**Nuclear protein localization protein 4 homolog 2 (npl-4.2) in Caenorhabditis elegans**

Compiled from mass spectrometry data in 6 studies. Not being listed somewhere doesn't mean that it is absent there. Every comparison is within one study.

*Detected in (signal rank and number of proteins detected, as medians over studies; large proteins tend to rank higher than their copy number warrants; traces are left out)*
• L4 larva | #1300 of 6000 (1 study)
• whole body | #1200 of 3600 (2 studies, 1000 to 1500)
• whole organism | #1300 of 3200 (3 studies, 1300 to 2000)
• gonad | #1300 of 2500 (1 study)
• intestine | #1500 of 2200 (1 study)

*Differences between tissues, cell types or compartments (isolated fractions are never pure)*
• Caenorhabditis elegans | gonad vs intestine, tissue pooled from five worms | 1.8x higher (n=4)
• Caenorhabditis elegans | gonad vs intestine | 3.8x higher (n=3)